Title: TARDBP (TAR DNA-binding protein 43), Homo sapiens (entries 1 to 260 of 1042)

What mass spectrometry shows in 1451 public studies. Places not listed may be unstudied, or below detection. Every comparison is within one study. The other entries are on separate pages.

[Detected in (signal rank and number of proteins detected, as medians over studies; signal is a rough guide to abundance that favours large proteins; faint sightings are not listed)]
Flp-In T-REx 293 cells; rank 220 of 8300 (1 study)
SCaBER cells; rank 200 of 5400 (1 study)
neurons; rank 220 of 5800 (1 study)
Flp-In 293 cells; rank 260 of 7700 (1 study)
Merkel cell carcinoma xenograft tumor (Homo sapiens with Mus musculus); rank 350 of 11000 (1 study)
double-positive cells; rank 260 of 5800 (1 study)
TIG-3 cells; rank 290 of 6700 (1 study)
urothelial cells; rank 340 of 7500 (1 study)
urothelial cells (Homo sapiens with BK polyomavirus); rank 340 of 7500 (1 study)
HEK293 Flp-In cells; rank 380 of 8400 (1 study)
iPSC-derived endothelial cells; rank 350 of 6700 (1 study)
NLF cells; rank 260 of 3600 (1 study)
NBL-S cells; rank 280 of 3900 (1 study)
Ewing sarcoma cells; rank 400 of 7300 (1 study)
neural progenitor cells; rank 360 of 5700 (5 studies, 310 to 840)
pluripotent stem cells; rank 360 of 5600 (1 study)
A375R cells; rank 370 of 5600 (1 study)
PeTa cells; rank 300 of 3700 (1 study)
1411H cells; rank 220 of 2100 (1 study)
diffuse intrinsic pontine glioma cells; rank 260 of 2600 (1 study)
renal proximal tubular epithelial cells; rank 440 of 7500 (1 study)
renal proximal tubular epithelial cells (Homo sapiens with BK polyomavirus); rank 450 of 7500 (1 study)
HMC3 cells; rank 470 of 8100 (2 studies, 170 to 770)
Huh7 cells (Homo sapiens with Dengue virus); rank 220 of 1800 (1 study)
VCaP cells; rank 410 of 6300 (2 studies, 390 to 430)
EGI-1 cells; rank 400 of 5800 (1 study)
LP-1 cells; rank 470 of 8100 (1 study)
LX-2 cells; rank 460 of 7300 (2 studies, 380 to 530)
breast cell lines; rank 260 of 2300 (1 study)
SEM cells; rank 490 of 8100 (1 study)
iPSC-derived cardiomyocyte differentiation culture; rank 360 of 4400 (1 study)
HK-2 cells; rank 380 of 4600 (2 studies, 180 to 570)
neural stem cell spheroids; rank 290 of 2600 (1 study)
BxPC-3 cells; rank 320 of 3300 (3 studies, 320 to 880)
MDA-MB-435 cells; rank 260 of 2000 (1 study)
HSC-6 cells; rank 320 of 3200 (1 study)
Ewing sarcoma xenograft tumors (Homo sapiens with Mus musculus); rank 430 of 5600 (1 study)
medulloblastoma; rank 510 of 7700 (2 studies, 320 to 690)
WaGa cells (Homo sapiens with Merkel cell polyomavirus); rank 380 of 4200 (1 study)
peripheral blood AML blasts; rank 430 of 5500 (1 study)
HMy2.C1R cells; rank 520 of 7700 (1 study)
iPSC-derived midbrain progenitor cells; rank 480 of 6700 (1 study)
PEO1 cells; rank 470 of 6300 (1 study)
differentiated SH-SY5Y cells; rank 220 of 1300 (1 study)
induced pluripotent stem cells; rank 500 of 7000 (20 studies, middle half 410 to 720)
peripheral blood leukemia cells; rank 460 of 5600 (3 studies, 450 to 600)
A549 cells (Homo sapiens with Influenza A virus); rank 520 of 7100 (4 studies, 170 to 850)
OPM-2 cells; rank 560 of 8100 (1 study)
SK-N-BE(2) cells; rank 510 of 6600 (2 studies, 500 to 520)
MD55A3 cells; rank 560 of 7700 (1 study)
KYSE-270 cells; rank 580 of 8300 (1 study)
OV231 cells; rank 550 of 7200 (1 study)
SCC-25 cells; rank 370 of 3300 (1 study)
D283 Med cells; rank 640 of 9600 (1 study)
OVCAR-8 cells; rank 510 of 6000 (3 studies, 420 to 770)
iPSC-derived neurons; rank 540 of 6800 (6 studies, 460 to 780)
IMR-90 cells; rank 570 of 7500 (1 study)
Huh7 xenograft tumor (Homo sapiens with Mus musculus); rank 440 of 4400 (1 study)
MDA-MB-415 cells; rank 420 of 4000 (1 study)
SH-SY5Y cells; rank 560 of 7100 (16 studies, middle half 460 to 830)
PSN1 cells; rank 630 of 8900 (1 study)
COR-L24 cells; rank 620 of 8500 (1 study)
MOLT-4 cells; rank 500 of 5600 (2 studies, 360 to 640)
CD34+ hematopoietic stem/progenitor cells; rank 570 of 7000 (1 study)
Huh7 cells (Homo sapiens with Poliovirus); rank 290 of 1800 (1 study)
T-REx-293 cells; rank 580 of 7100 (2 studies, 370 to 790)
skeletal muscle organoids; rank 210 of 920 (1 study)
prostate cancer organoids; rank 590 of 7100 (1 study)
iPSC-derived dopaminergic neurons; rank 660 of 8800 (1 study)
neural stem cells; rank 640 of 8400 (2 studies, 440 to 840)
H9 embryonic stem cells; rank 480 of 4600 (1 study)
Huh7 cells (Homo sapiens with Zika virus); rank 300 of 1800 (1 study)
SK-N-BE(2)-C cells; rank 490 of 4700 (1 study)
cardiac microtissue; rank 410 of 3300 (1 study)
cortical neurons; rank 330 of 2200 (1 study)
LUHMES cells; rank 490 of 4700 (2 studies, 400 to 580)
CD34+ bone marrow cells; rank 460 of 4100 (1 study)
HEK293 cells; rank 540 of 5500 (51 studies, middle half 400 to 750)
prostate cancer cells; rank 610 of 7100 (3 studies, 500 to 1100)
LPS141 cells; rank 590 of 6600 (1 study)
induced hepatocytes; rank 570 of 5900 (1 study)
SK-N-SH cells; rank 430 of 3300 (1 study)
HCC1937 cells; rank 480 of 4100 (1 study)
cortical plate; rank 380 of 2600 (1 study)
iPSC-derived cardiac cells; rank 620 of 6800 (1 study)
3D bone model; rank 440 of 3300 (1 study)
NT2 cells; rank 600 of 6100 (2 studies, 550 to 650)
QBI-293 cells; rank 640 of 7000 (1 study)
trophectoderm-like cells; rank 710 of 8600 (1 study)
luminal progenitor cells; rank 590 of 5800 (1 study)
451Lu cells; rank 490 of 4000 (1 study)
SK-N-BE(2) cells (Homo sapiens with Human alphaherpesvirus 3); rank 580 of 5600 (1 study)
memory T cells; rank 580 of 5500 (1 study)
A549-ACE2 cells; rank 590 of 5700 (3 studies, 580 to 840)
pancreatic duct-like organoids; rank 570 of 5200 (2 studies, 510 to 620)
retina; rank 500 of 4100 (2 studies, 480 to 520)
medulloblastoma tumor; rank 720 of 8300 (1 study)
HAP1 cells; rank 660 of 7000 (12 studies, middle half 540 to 870)
Huh-7 Lunet cells; rank 410 of 2700 (1 study)
cultured cancer cells; rank 720 of 8300 (1 study)
teratoma; rank 460 of 3400 (1 study)
brain organoids (Homo sapiens with Oropouche virus); rank 580 of 5200 (1 study)
SUM159PT cells; rank 590 of 5500 (5 studies, 330 to 1100)
MelJuSo cells; rank 570 of 5000 (2 studies, 360 to 790)
ERα-CALUX cells; rank 560 of 4700 (1 study)
A431 cells; rank 640 of 6200 (4 studies, 320 to 1500)
skin tumor; rank 660 of 6500 (1 study)
ventricular zone; rank 420 of 2600 (1 study)
A549-ACE2 cells (Homo sapiens with Severe acute respiratory syndrome coronavirus 2); rank 620 of 5700 (3 studies, 580 to 860)
iPS cells; rank 480 of 3400 (5 studies, 440 to 810)
adipose-derived stem cells; rank 460 of 3100 (1 study)
RD cells; rank 720 of 7700 (2 studies, 700 to 750)
KM12SM cells; rank 680 of 6700 (1 study)
HEL cells; rank 610 of 5500 (1 study)
HD-MB03 cells; rank 550 of 4300 (2 studies, 530 to 570)
GP2d cells; rank 660 of 6200 (1 study)
naive T cells; rank 620 of 5400 (1 study)
KM12C cells; rank 690 of 6800 (1 study)
CD4+ CAR-T cells; rank 600 of 5100 (1 study)
placental villi; rank 480 of 3200 (1 study)
SW480 cells; rank 680 of 6500 (9 studies, middle half 620 to 700)
HepG2 cells; rank 660 of 6000 (20 studies, middle half 600 to 930)
kidney organoids; rank 530 of 3800 (2 studies, 210 to 850)
iPSC-derived neural cells; rank 780 of 8300 (1 study)
thymus; rank 470 of 3100 (1 study)
PNT1A cells; rank 630 of 5300 (1 study)
DAOY cells; rank 660 of 5900 (2 studies, 630 to 690)
NCI-H2030 cells; rank 650 of 5600 (2 studies, 460 to 830)
pluripotent stem cell-derived neurons; rank 550 of 4100 (1 study)
mammary epithelial and breast cancer cell lines; rank 570 of 4300 (1 study)
chronic lymphocytic leukemia cells; rank 540 of 3800 (3 studies, 390 to 550)
A673 cells; rank 680 of 5900 (2 studies, 630 to 730)
U251 cells; rank 650 of 5400 (3 studies, 590 to 1100)
cardiac organoids; rank 640 of 5200 (2 studies, 610 to 670)
CD4+ T cells; rank 640 of 5200 (4 studies, 290 to 1100)
intestine; rank 450 of 2600 (1 study)
BLM cells; rank 780 of 7700 (1 study)
SK-MEL-239 cells; rank 610 of 4700 (1 study)
iPSC-derived podocytes; rank 520 of 3400 (1 study)
SET-2 cells; rank 690 of 5900 (1 study)
intestinal epithelial cell monolayers; rank 660 of 5500 (1 study)
lung adenocarcinoma cells; rank 680 of 5600 (3 studies, 320 to 2200)
conventional CD4+ T cells; rank 490 of 3000 (1 study)
JeKo-1 cells; rank 670 of 5500 (1 study)
RPMI-8226 cells; rank 630 of 4900 (3 studies, 500 to 880)
brainstem organoids; rank 500 of 3000 (1 study)
AC16 cells; rank 730 of 6500 (2 studies, 600 to 860)
MV4-11 cells; rank 730 of 6300 (6 studies, 450 to 890)
TT cells; rank 830 of 8100 (1 study)
OECM-1 cells; rank 750 of 6700 (1 study)
Jurkat cells; rank 690 of 5600 (19 studies, middle half 510 to 790)
HEK293T cells; rank 650 of 4900 (49 studies, middle half 440 to 900)
SW620 cells; rank 650 of 5000 (6 studies, 570 to 740)
SK-MEL-2 cells; rank 750 of 6600 (1 study)
SK-N-SH cells (Homo sapiens with West Nile virus); rank 520 of 3200 (1 study)
Huh7 cells; rank 750 of 6500 (14 studies, middle half 640 to 1000)
BE(2)-C cells; rank 680 of 5400 (2 studies, 350 to 1000)
regulatory T cells; rank 520 of 3100 (1 study)
K562 cells; rank 710 of 5900 (24 studies, middle half 500 to 890)
A2780 cells; rank 730 of 6100 (4 studies, 320 to 1200)
SK-N-SH cells (Homo sapiens with Japanese encephalitis virus); rank 530 of 3200 (1 study)
neuroepithelial stem cells; rank 530 of 3200 (1 study)
blastocyst; rank 710 of 5800 (1 study)
Panc-1 cells; rank 680 of 5300 (7 studies, 580 to 850)
HT-29 cells; rank 790 of 7100 (6 studies, 550 to 1300)
B cells; rank 510 of 2900 (3 studies, 460 to 630)
SU.86.86 cells; rank 840 of 7900 (1 study)
lentoid bodies; rank 880 of 8700 (1 study)
cerebral organoids; rank 700 of 5400 (9 studies, middle half 390 to 840)
OV81.2 cells; rank 800 of 7200 (1 study)
glioma stem cells; rank 800 of 7000 (3 studies, 690 to 1200)
U2OS cells; rank 660 of 4800 (20 studies, middle half 610 to 760)
RCC4 cells; rank 760 of 6300 (1 study)
1321N1 cells; rank 1000 of 11000 (1 study)
skin organoid epidermis; rank 810 of 7100 (1 study)
placental villi (Homo sapiens with Zika virus); rank 540 of 3200 (1 study)
pancreatic cancer cells; rank 760 of 6300 (3 studies, 310 to 1100)
CD3+ T cells; rank 540 of 3100 (1 study)
mobilized peripheral blood CD34+ cells; rank 880 of 8300 (1 study)
OCI-AML3 cells; rank 640 of 4300 (3 studies, 460 to 1000)
bronchoalveolar lavage fluid; rank 510 of 2800 (2 studies, 390 to 620)
frontal lobe; rank 530 of 3000 (1 study)
HepAD38 cells; rank 640 of 4400 (1 study)
BT12 cells; rank 470 of 2400 (1 study)
KMS-34 cells; rank 670 of 4700 (1 study)
iPSC-derived midbrain dopaminergic neurons; rank 810 of 6800 (2 studies, 740 to 880)
SK-MEL-147 cells; rank 880 of 8000 (1 study)
HUVEC-CS cells; rank 760 of 5900 (1 study)
OCI cells; rank 530 of 2900 (1 study)
H4 cells; rank 710 of 5100 (1 study)
SW1463 cells; rank 920 of 8600 (1 study)
HFFF-TERT fibroblasts (Homo sapiens with human cytomegalovirus); rank 750 of 5800 (1 study)
NCI-H1650 cells; rank 570 of 3300 (1 study)
induced neurons; rank 760 of 5900 (5 studies, 280 to 1200)
EBC-1 cells; rank 700 of 5000 (2 studies, 550 to 850)
hematopoietic stem cells; rank 590 of 3500 (1 study)
amniotic fluid cells; rank 520 of 2700 (1 study)
N/TERT-1 keratinocytes; rank 830 of 6900 (1 study)
low-grade serous ovarian carcinoma cell lines; rank 740 of 5500 (1 study)
jejunal enteroids; rank 820 of 6700 (1 study)
NALM-6 cells; rank 910 of 8100 (1 study)
NCI-H23 cells; rank 740 of 5400 (2 studies, 420 to 1100)
Huh1 cells; rank 770 of 5900 (2 studies, 690 to 850)
HT-1080 cells; rank 710 of 5000 (5 studies, 670 to 1500)
MIA PaCa-2 cells; rank 720 of 5100 (13 studies, middle half 540 to 830)
UT-7 cells; rank 770 of 5900 (1 study)
glioblastoma stem cells; rank 550 of 2900 (2 studies, 500 to 600)
HEL92.1.7 cells; rank 780 of 5800 (1 study)
MAST109 cells; rank 950 of 8700 (1 study)
OVCAR-3 cells; rank 870 of 7300 (3 studies, 560 to 1000)
MFM223 and MDA-MB-231 cells; rank 850 of 6900 (1 study)
RH36 cells; rank 660 of 4300 (1 study)
MEG-01 cells; rank 870 of 7300 (2 studies, 850 to 890)
143B cells; rank 690 of 4500 (1 study)
iPSC-derived neural stem cells (Homo sapiens with Dengue virus); rank 400 of 1500 (1 study)
THP-1 cells; rank 660 of 4200 (18 studies, middle half 500 to 840)
MKL-1 cells (Homo sapiens with Merkel cell polyomavirus); rank 640 of 3900 (1 study)
ChiPS4 cells; rank 640 of 3900 (1 study)
EOL-1 cells; rank 780 of 5900 (1 study)
A375 cells; rank 760 of 5500 (15 studies, middle half 640 to 920)
liver sinusoidal endothelial cells; rank 850 of 6800 (1 study)
craniopharyngioma; rank 620 of 3600 (1 study)
tumor; rank 810 of 6200 (1 study)
ML-2 cells; rank 790 of 5800 (1 study)
IMR-32 cells; rank 580 of 3200 (1 study)
Mast97 cells; rank 970 of 8700 (1 study)
limbal epithelial stem cells; rank 670 of 4100 (1 study)
NT2-D1 cells; rank 720 of 4800 (1 study)
OCI-AML2 cells; rank 760 of 5200 (2 studies, 610 to 910)
naive B cells; rank 600 of 3300 (2 studies, 460 to 740)
NCI-H660 cells; rank 1000 of 9500 (1 study)
iPSC-derived cortical neurons; rank 780 of 5500 (2 studies, 360 to 1200)
pheochromocytoma cells; rank 630 of 3600 (1 study)
midbrain organoids; rank 700 of 4400 (2 studies, 440 to 960)
microglia; rank 900 of 7200 (1 study)
circulating osteoprogenitor cells; rank 560 of 2900 (1 study)
LGG275 astrocytoma cells; rank 770 of 5300 (1 study)
92-1 cells; rank 570 of 2900 (1 study)
Mono-Mac-6 cells; rank 820 of 6000 (1 study)
OMM2.5 cells; rank 610 of 3400 (1 study)
NCI-H929 cells; rank 980 of 8500 (1 study)
SD-1 cells; rank 800 of 5700 (1 study)
embryonic stem cells; rank 890 of 7100 (6 studies, 290 to 1800)
KCNR cells; rank 990 of 8700 (1 study)
hTERT-BJ-5ta fibroblasts; rank 510 of 2300 (1 study)
C-28/I2 cells; rank 660 of 3800 (1 study)
CD8+ T cell clones; rank 570 of 2800 (1 study)
LS174T cells; rank 740 of 4700 (2 studies, 610 to 870)
MM6 cells; rank 830 of 5900 (1 study)
22Rv1 cells; rank 760 of 5100 (9 studies, middle half 460 to 1100)
AC16 cells (Homo sapiens with Severe acute respiratory syndrome coronavirus 2); rank 710 of 4400 (1 study)
CHLA-266 cells; rank 570 of 2700 (1 study)
cortical organoids; rank 750 of 4800 (5 studies, 270 to 2200)
adrenal medulla; rank 540 of 2400 (1 study)
nasal epithelium ALI culture; rank 710 of 4300 (1 study)
dental pulp stem cells; rank 720 of 4400 (1 study)
melanoma; rank 930 of 7300 (3 studies, 880 to 1500)
A549 cells (Homo sapiens with Simian adenovirus Y25 with Severe acute respiratory syndrome coronavirus 2); rank 880 of 6400 (1 study)
A549-ACE2 cells (Homo sapiens with Severe acute respiratory syndrome-related coronavirus); rank 830 of 5700 (1 study)
leukemic stem/progenitor cells; rank 970 of 7800 (1 study)